**MAGEA6 – Melanoma-associated antigen 6 in Homo sapiens**

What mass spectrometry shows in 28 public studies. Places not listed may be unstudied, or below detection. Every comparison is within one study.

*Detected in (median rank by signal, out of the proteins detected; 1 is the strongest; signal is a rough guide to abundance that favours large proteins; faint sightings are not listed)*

- K562 cells | #3500 of 5700 (3 studies, 3100 to 4500)
- A375 cells | #3900 of 7100 (2 studies, 3800 to 3900)
- HT-1080 cells | #3900 of 6900 (2 studies, 3300 to 4400)
- SUM159PT cells | #3500 of 5500 (1 study)
- NCI-H1568 cells | #4500 of 7200 (1 study)
- U2OS cells | #4800 of 7400 (1 study)
- LNCaP cells | #4500 of 6600 (3 studies, 3600 to 5100)
- OECM-1 cells | #4700 of 6700 (1 study)
- 22Rv1 cells | #5100 of 7300 (1 study)
- SH-SY5Y cells | #5800 of 8400 (1 study)
- MDA-MB-468 cells | #5900 of 8800 (2 studies, 4700 to 7200)
- 1321N1 cells | #6600 of 11000 (1 study)

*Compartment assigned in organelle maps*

- cytosol | NCI-H1568 cells

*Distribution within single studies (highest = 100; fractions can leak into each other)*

- SK-BR-3 cells 100, HCC1954 cells 76, LCC2 cells 18, HCC1569 cells 12, down to HCC1187 cells 9
- BT-20 cells 100, T47D cells 26, HCC1419 cells 21, MDA-MB-157 cells 12, down to CAL-51 cells 8

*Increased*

- human 22Rv1 prostate cancer cells vs human RWPE-1 benign prostate epithelial cells | 22Rv1 prostate cancer cells vs benign RWPE-1 cells, both in MEM | quantified only in 22Rv1 (n=3)
- human HT-1080 fibrosarcoma cells | elesclomol with CuCl2 vs vehicle (DMSO) | 2.9-fold (n=3)
- human JMSU1 bladder cancer cells | erdafitinib-resistant vs parental | 1.7-fold (n=3)
- human K029A melanoma cells | chronic BRAF-inhibitor resistant vs parental, both DMSO-treated | 1.6-fold (n=3)
- human LNCaP prostate cancer cells vs human RWPE-1 benign prostate epithelial cells | LNCaP prostate cancer cells vs benign RWPE-1 cells, both in MEM | quantified only in LNCaP (n=3)
- human NCI-H929 multiple myeloma cells | KANSL2 overexpression vs empty-vector control | 1.4-fold (n=4)
- human OPM2 multiple myeloma cells | 3 nM carfilzomib (16 h) vs DMSO | 1.5-fold (n=3)

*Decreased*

- human Daoy medulloblastoma cells | LIN28B siRNA vs non-targeting control siRNA | 3.4-fold (n=3)
- human HT-1080 fibrosarcoma cells | miR-940 overexpression vs control pre-miR transfection | quantified only in control miR (n=4)
- human K029A melanoma cells | pitavastatin (24 h) vs DMSO, in BRAF-inhibitor resistant cells | 1.5-fold (n=3)
- human LNCaP cells grown in charcoal-stripped serum medium | 10 nM R1881 vs ethanol vehicle | 1.9-fold (n=3)
- human LNCaP cells | compound T (48 h) vs DMSO | quantified only in LNCaP DMSO (n=3)
- human OMM2.5 uveal melanoma cells expressing Cas9 with a doxycycline-inducible CDS2 sgRNA | doxycycline-induced CDS2 knockout vs DMSO vehicle | 1.5-fold (n=3)
- human SH-SY5Y neuroblastoma cells | differentiation for 10 days vs undifferentiated, wild type | 1.9-fold (n=3)

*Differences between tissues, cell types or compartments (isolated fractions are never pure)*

- Homo sapiens | HLE cells vs PH5CH hepatocytes | 4.6-fold higher (n=3)